## Protein abundance in cultured Magnetospirillum gryphiswaldense MSR-1 cells [1-261 of 1045]

Magnetospirillum gryphiswaldense MSR-1 is a microaerophilic freshwater alphaproteobacterium that builds chains of membrane-bound magnetite crystals, called magnetosomes, to orient in the geomagnetic field. Cultured cells were lysed by bead beating and the soluble proteins were digested with trypsin and identified by label-free shotgun proteomics.

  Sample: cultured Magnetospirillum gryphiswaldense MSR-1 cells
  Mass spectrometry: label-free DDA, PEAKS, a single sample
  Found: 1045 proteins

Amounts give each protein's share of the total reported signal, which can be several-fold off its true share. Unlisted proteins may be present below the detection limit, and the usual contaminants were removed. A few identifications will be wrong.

Rank,Gene or accession,Protein,Amount (%)
1,WP_024079671.1,Sec-dependent nitrous-oxide reductase,7
2,WP_024082230.1,OmpA family protein,5.7
3,WP_024082023.1,F0F1 ATP synthase subunit beta,5.4
4,WP_024079033.1,peptidoglycan-associated lipoprotein Pal,4.9
5,WP_024082064.1,phasin family protein,4.3
6,WP_024081750.1,malate dehydrogenase,1.9
7,WP_024081623.1,porin,1.8
8,WP_024079573.1,trigger factor,1.8
9,WP_024080370.1,amino acid ABC transporter substrate-binding protein,1.7
10,WP_024078405.1,type I glutamate--ammonia ligase,1.7
11,WP_024081323.1,cold-shock protein,1.7
12,WP_024079644.1,nitrite reductase,1.5
13,WP_024082335.1,flagellin,1.5
14,WP_024082021.1,F0F1 ATP synthase subunit alpha,1.4
15,WP_024080229.1,nitrate reductase catalytic subunit NapA,1.4
16,WP_024078283.1,elongation factor Tu,1.3
17,WP_024079674.1,copper chaperone PCu(A)C,1.2
18,WP_024079466.1,peptidoglycan-associated lipoprotein Pal,1.1
19,WP_024082277.1,c-type cytochrome,1.1
20,WP_024080866.1,chaperonin GroEL,1
21,WP_024079210.1,phosphopyruvate hydratase,0.99
22,WP_024081749.1,ADP-forming succinate--CoA ligase subunit beta,0.99
23,WP_024080865.1,co-chaperone GroES,0.87
24,WP_024079531.1,phasin family protein,0.86
25,WP_024079321.1,TolC family outer membrane protein,0.83
26,WP_024080033.1,HU family DNA-binding protein,0.79
27,WP_024079364.1,O-acetylhomoserine aminocarboxypropyltransferase/cysteine synthase family protein,0.78
28,WP_024080050.1,TonB-dependent copper receptor,0.74
29,WP_024082178.1,nucleoside-diphosphate kinase,0.69
30,WP_024079465.1,superoxide dismutase,0.62
31,WP_024079729.1,50S ribosomal protein L9,0.61
32,WP_024082024.1,F0F1 ATP synthase subunit epsilon,0.61
33,WP_024079642.1,ethylbenzene dehydrogenase-related protein,0.61
34,WP_041634769.1,type I glyceraldehyde-3-phosphate dehydrogenase,0.58
35,WP_024079828.1,hypothetical protein,0.57
36,WP_024081285.1,methionine adenosyltransferase,0.53
37,WP_024082267.1,class II fructose-bisphosphate aldolase,0.52
38,WP_024082059.1,acetate--CoA ligase,0.48
39,WP_024079951.1,c-type cytochrome,0.48
40,WP_024081153.1,peptidylprolyl isomerase,0.46
41,WP_024080002.1,adenosylhomocysteinase,0.45
42,WP_024081748.1,succinate--CoA ligase subunit alpha,0.44
43,WP_024080070.1,acetyl-CoA C-acetyltransferase,0.42
44,WP_024081850.1,response regulator,0.4
45,WP_024079191.1,branched-chain amino acid ABC transporter substrate-binding protein,0.39
46,WP_024081337.1,hypothetical protein,0.39
47,WP_024079658.1,OmpA family protein,0.38
48,mamA,Magnetosome protein MamA,0.35
49,WP_024082087.1,autotransporter outer membrane beta-barrel domain-containing protein,0.34
50,WP_024080924.1,50S ribosomal protein L25/general stress protein Ctc,0.34
51,WP_024081114.1,cytochrome-c oxidase cbb3-type subunit III,0.34
52,WP_024079159.1,50S ribosomal protein L31,0.34
53,WP_024081278.1,ribosome hibernation-promoting factor HPF/YfiA family,0.33
54,mamE,Magnetosome formation protease MamE,0.32
55,WP_024078831.1,TolC family protein,0.32
56,WP_024080840.1,MlaA family lipoprotein,0.31
57,WP_041633643.1,cytochrome c1,0.29
58,WP_024082380.1,aspartate-semialdehyde dehydrogenase,0.28
59,WP_024080386.1,TRAP transporter substrate-binding protein,0.28
60,WP_024079569.1,HU family DNA-binding protein,0.28
61,WP_024081698.1,50S ribosomal protein L19,0.28
62,WP_024081870.1,hypothetical protein,0.26
63,WP_024080906.1,peroxiredoxin,0.25
64,WP_024079252.1,peptidylprolyl isomerase,0.24
65,WP_024080602.1,magnetosome protein MamC,0.24
66,WP_024081352.1,NifU family protein,0.24
67,WP_024078321.1,DNA-directed RNA polymerase subunit alpha,0.23
68,WP_144084370.1,triose-phosphate isomerase,0.23
69,WP_024079606.1,cache domain-containing protein,0.23
70,WP_024081650.1,protein-export chaperone SecB,0.23
71,WP_277911696.1,thioredoxin TrxA,0.23
72,WP_024080996.1,ubiquinol-cytochrome c reductase iron-sulfur subunit,0.23
73,WP_024078698.1,ketol-acid reductoisomerase,0.22
74,WP_024080478.1,methyl-accepting chemotaxis sensory transducer,0.22
75,WP_024080962.1,OsmC family protein,0.22
76,WP_024079584.1,citrate synthase,0.22
77,WP_024079669.1,c-type cytochrome,0.22
78,WP_024081792.1,transcription termination factor NusA,0.21
79,WP_024081282.1,ferredoxin FdxA,0.21
80,WP_024082222.1,NADP-dependent isocitrate dehydrogenase,0.21
81,WP_024078263.1,DNA polymerase III subunit beta,0.21
82,WP_024082074.1,3-hydroxybutyryl-CoA dehydrogenase,0.21
83,WP_024082188.1,hypothetical protein,0.21
84,WP_024079275.1,4-hydroxy-tetrahydrodipicolinate synthase,0.21
85,WP_024078269.1,elongation factor G,0.2
86,WP_024082223.1,c-type cytochrome,0.2
87,WP_024079572.1,ATP-dependent Clp endopeptidase proteolytic subunit ClpP,0.19
88,WP_024080589.1,magnetosome protein MamJ,0.19
89,WP_024081518.1,cupin domain-containing protein,0.19
90,WP_041633392.1,aspartate--tRNA ligase,0.19
91,WP_024081745.1,dihydrolipoyl dehydrogenase,0.19
92,WP_024079925.1,adenylosuccinate synthase,0.19
93,WP_024081084.1,chemotaxis protein CheW,0.18
94,WP_024079248.1,single-stranded DNA-binding protein,0.18
95,WP_024079799.1,Grx4 family monothiol glutaredoxin,0.18
96,WP_024081742.1,phasin family protein,0.18
97,WP_024079590.1,DUF4170 domain-containing protein,0.18
98,WP_024079545.1,radical SAM/SPASM domain-containing protein,0.18
99,WP_024081960.1,30S ribosomal protein S1,0.18
100,WP_024081333.1,bifunctional aconitate hydratase 2/2-methylisocitrate dehydratase,0.17
101,WP_024081116.1,cytochrome-c oxidase cbb3-type subunit II,0.17
102,WP_024079748.1,orotate phosphoribosyltransferase,0.17
103,WP_024079128.1,DsbA family protein,0.17
104,WP_024079622.1,ferredoxin family 2Fe-2S iron-sulfur cluster binding protein,0.17
105,WP_024081710.1,2 3 4 5-tetrahydropyridine-2 6-dicarboxylate N-succinyltransferase,0.16
106,WP_024082254.1,YbjQ family protein,0.16
107,WP_024080502.1,Ig-like domain-containing protein,0.16
108,WP_024078563.1,universal stress protein,0.16
109,WP_024080656.1,RidA family protein,0.16
110,WP_024082383.1,30S ribosomal protein S20,0.15
111,WP_041633811.1,cold-shock protein,0.15
112,WP_024079803.1,phosphoribosylformylglycinamidine synthase subunit PurL,0.15
113,WP_041633660.1,transcription elongation factor GreA,0.15
114,WP_024079564.1,NADH-quinone oxidoreductase subunit NuoE,0.15
115,WP_024079722.1,acyl carrier protein,0.15
116,WP_024079006.1,alkyl hydroperoxide reductase subunit C,0.15
117,WP_024078404.1,P-II family nitrogen regulator,0.14
118,WP_024081520.1,NAD-dependent epimerase/dehydratase family protein,0.14
119,WP_024078646.1,phosphoribosylformylglycinamidine cyclo-ligase,0.14
120,WP_024078308.1,50S ribosomal protein L24,0.14
121,WP_024078788.1,hypothetical protein,0.13
122,WP_024079450.1,translation elongation factor Ts,0.13
123,WP_052588889.1,DegQ family serine endoprotease,0.13
124,WP_024082062.1,pyridoxal phosphate-dependent aminotransferase,0.13
125,WP_024078593.1,dCTP deaminase,0.13
126,WP_024081940.1,aspartate kinase,0.13
127,WP_024080263.1,phosphoribosylformylglycinamidine synthase subunit PurS,0.13
128,WP_024078310.1,30S ribosomal protein S14,0.12
129,WP_024081701.1,3-isopropylmalate dehydrogenase,0.12
130,WP_024082022.1,F0F1 ATP synthase subunit gamma,0.12
131,WP_024080491.1,ATP synthase subunit B' membrane-bound F0 sector,0.12
132,WP_024079440.1,3-hydroxyacyl-ACP dehydratase FabZ,0.11
133,WP_024082162.1,homoserine dehydrogenase,0.11
134,WP_024078289.1,50S ribosomal protein L7/L12,0.11
135,WP_024079187.1,bacteriohemerythrin,0.11
136,WP_024078294.1,30S ribosomal protein S12,0.11
137,WP_024080069.1,acetoacetyl-CoA reductase,0.11
138,WP_024080490.1,ATP synthase subunit B membrane-bound F0 sector,0.11
139,WP_024080971.1,helix-turn-helix domain-containing protein,0.11
140,WP_024079607.1,methyl-accepting chemotaxis protein,0.11
141,WP_024079651.1,ABC transporter substrate-binding protein,0.11
142,WP_024081695.1,30S ribosomal protein S16,0.11
143,WP_024078518.1,nitrous oxide reductase accessory protein NosL,0.11
144,WP_024079965.1,50S ribosomal protein L13,0.11
145,WP_024079792.1,electron transfer flavoprotein subunit beta/FixA family protein,0.1
146,WP_024079448.1,ribosome recycling factor,0.1
147,WP_024079566.1,NADH-quinone oxidoreductase subunit C,0.1
148,WP_024081069.1,nucleotide exchange factor GrpE,0.098
149,WP_024081192.1,electron transfer flavoprotein-ubiquinone oxidoreductase,0.097
150,WP_024079788.1,electron transfer flavoprotein-ubiquinone oxidoreductase,0.097
151,WP_024079999.1,50S ribosomal protein L27,0.096
152,WP_024081296.1,MucR family transcriptional regulator,0.095
153,WP_024078300.1,50S ribosomal protein L2,0.095
154,WP_411710816.1,3-phosphoshikimate 1-carboxyvinyltransferase,0.095
155,WP_024080439.1,succinate dehydrogenase flavoprotein subunit,0.094
156,WP_024078795.1,hypothetical protein,0.094
157,WP_024082075.1,electron transfer flavoprotein subunit alpha/FixB family protein,0.092
158,WP_024082363.1,enoyl-ACP reductase FabI,0.092
159,WP_024079626.1,Fe-S cluster assembly scaffold IscU,0.092
160,WP_024078318.1,adenylate kinase,0.091
161,WP_024080461.1,bactofilin family protein,0.09
162,WP_024081009.1,methyl-accepting chemotaxis protein,0.09
163,WP_024079565.1,NADH-quinone oxidoreductase subunit D,0.088
164,WP_024079205.1,peptidylprolyl isomerase,0.088
165,WP_024080575.1,hypothetical protein,0.088
166,WP_024079337.1,TRAP transporter substrate-binding protein,0.087
167,WP_024079219.1,dihydrolipoyl dehydrogenase,0.086
168,WP_024078319.1,30S ribosomal protein S13,0.085
169,WP_024081295.1,Fur family transcriptional regulator,0.082
170,WP_024079251.1,peptidylprolyl isomerase,0.082
171,WP_024079114.1,polyprenyl synthetase family protein,0.082
172,WP_277911466.1,molecular chaperone DnaK,0.081
173,WP_024079726.1,30S ribosomal protein S6,0.081
174,WP_024079789.1,acyl-CoA dehydrogenase,0.08
175,WP_024079305.1,class 1 fructose-bisphosphatase,0.08
176,WP_024080492.1,F0F1 ATP synthase subunit C,0.08
177,WP_024080095.1,extracellular solute-binding protein,0.08
178,WP_024079350.1,methylmalonyl-CoA epimerase,0.08
179,WP_024078436.1,3-oxoacid CoA-transferase subunit B,0.079
180,WP_024079443.1,outer membrane protein assembly factor BamA,0.077
181,WP_024080259.1,DUF1476 domain-containing protein,0.076
182,WP_024080297.1,tellurite resistance TerB family protein,0.075
183,WP_041634024.1,Tol-Pal system beta propeller repeat protein TolB,0.074
184,WP_024078422.1,DUF1842 domain-containing protein,0.074
185,WP_041633760.1,30S ribosomal protein S15,0.074
186,WP_024081052.1,cysteine synthase A,0.074
187,WP_024081887.1,DUF4167 domain-containing protein,0.074
188,WP_024080696.1,Asp-tRNA(Asn)/Glu-tRNA(Gln) amidotransferase subunit GatB,0.072
189,WP_024078301.1,30S ribosomal protein S19,0.072
190,WP_024079966.1,30S ribosomal protein S9,0.072
191,WP_024081648.1,Tim44/TimA family putative adaptor protein,0.072
192,WP_024079328.1,DNA-directed RNA polymerase subunit omega,0.071
193,WP_024080073.1,polyhydroxyalkanoate synthesis repressor PhaR,0.071
194,WP_024080588.1,MamK family actin-like protein,0.07
195,WP_024081054.1,dUTP diphosphatase,0.07
196,WP_024081395.1,inorganic diphosphatase,0.07
197,WP_024081085.1,response regulator,0.07
198,WP_024079408.1,sodium-translocating pyrophosphatase,0.07
199,WP_024078976.1,response regulator,0.07
200,WP_024079800.1,BolA family protein,0.069
201,WP_024081154.1,bifunctional glutamate N-acetyltransferase/amino-acid acetyltransferase ArgJ,0.068
202,WP_024078759.1,dihydroorotase,0.068
203,WP_024079322.1,DUF2497 domain-containing protein,0.068
204,WP_158497743.1,OmpA family protein,0.067
205,WP_024079277.1,dihydroxy-acid dehydratase,0.067
206,WP_024078285.1,transcription termination/antitermination protein NusG,0.066
207,WP_024081860.1,UTP--glucose-1-phosphate uridylyltransferase GalU,0.066
208,WP_024082096.1,MBL fold metallo-hydrolase,0.066
209,WP_024081639.1,imidazoleglycerol-phosphate dehydratase HisB,0.065
210,WP_024082226.1,LysM peptidoglycan-binding domain-containing protein,0.065
211,WP_024079280.1,ferredoxin--NADP reductase,0.063
212,WP_024079451.1,30S ribosomal protein S2,0.063
213,WP_024081799.1,polyribonucleotide nucleotidyltransferase,0.063
214,WP_024080899.1,gamma carbonic anhydrase family protein,0.063
215,WP_024080394.1,DUF2336 domain-containing protein,0.063
216,WP_024078296.1,elongation factor G,0.062
217,WP_041633492.1,NuoB/complex I 20 kDa subunit family protein,0.06
218,WP_024078793.1,acetyl-CoA carboxylase biotin carboxyl carrier protein,0.06
219,WP_024079211.1,hypothetical protein,0.06
220,WP_024078796.1,sulfur carrier protein ThiS,0.059
221,WP_024078648.1,methyl-accepting chemotaxis protein,0.059
222,WP_024081049.1,methyl-accepting chemotaxis protein,0.058
223,WP_024079727.1,30S ribosomal protein S18,0.058
224,WP_024081861.1,UDP-glucose dehydrogenase family protein,0.058
225,WP_024078322.1,50S ribosomal protein L17,0.057
226,WP_024081307.1,acetyl-CoA carboxylase biotin carboxylase subunit,0.057
227,WP_024080083.1,flagellar biosynthesis regulator FlaF,0.056
228,WP_024079265.1,bifunctional enoyl-CoA hydratase/phosphate acetyltransferase,0.056
229,WP_024078315.1,50S ribosomal protein L30,0.055
230,WP_024078632.1,histidinol dehydrogenase,0.055
231,WP_024082056.1,YciI family protein,0.054
232,WP_024079695.1,SspB family protein,0.054
233,WP_041633368.1,CoA transferase subunit A,0.054
234,WP_024081436.1,BON domain-containing protein,0.053
235,WP_024078476.1,hypothetical protein,0.053
236,WP_024079552.1,ribonuclease J,0.053
237,WP_024079404.1,50S ribosomal protein L32,0.053
238,WP_041633864.1,50S ribosomal protein L3,0.052
239,WP_024081937.1,hypothetical protein,0.051
240,WP_024078635.1,translation initiation factor IF-1,0.05
241,WP_024081818.1,hypothetical protein,0.05
242,WP_024078304.1,50S ribosomal protein L16,0.05
243,WP_041633393.1,porin family protein,0.05
244,WP_024078305.1,50S ribosomal protein L29,0.049
245,WP_024081033.1,S41 family peptidase,0.049
246,WP_041634550.1,hypothetical protein,0.048
247,WP_041633740.1,response regulator,0.048
248,WP_024079514.1,histone deacetylase family protein,0.048
249,WP_158497731.1,TolC family protein,0.048
250,WP_024078299.1,50S ribosomal protein L23,0.047
251,WP_024079164.1,3-hydroxybutyrate dehydrogenase,0.047
252,WP_024080496.1,DsbA family protein,0.047
253,WP_024078311.1,30S ribosomal protein S8,0.047
254,WP_024081944.1,alpha-D-glucose phosphate-specific phosphoglucomutase,0.047
255,WP_024078514.1,hypothetical protein,0.047
256,WP_024079299.1,preprotein translocase subunit YajC,0.047
257,WP_024080842.1,methylenetetrahydrofolate reductase,0.047
258,WP_024079153.1,hydroxymethylbilane synthase,0.046
259,WP_024081973.1,orotidine-5'-phosphate decarboxylase,0.045
260,WP_024079702.1,FtsH protease activity modulator HflK,0.045
261,WP_024081746.1,2-oxoglutarate dehydrogenase complex dihydrolipoyllysine-residue succinyltransferase,0.045

Denitrification enzymes stand out: nitrous-oxide reductase leads the list, and nitrite reductase, the periplasmic nitrate reductase NapA and a copper chaperone are also abundant, as expected for cells respiring nitrogen oxides under low oxygen. Two phasins, which coat polyhydroxyalkanoate storage granules, are highly abundant, and the magnetosome protein MamA is detected among the top proteins.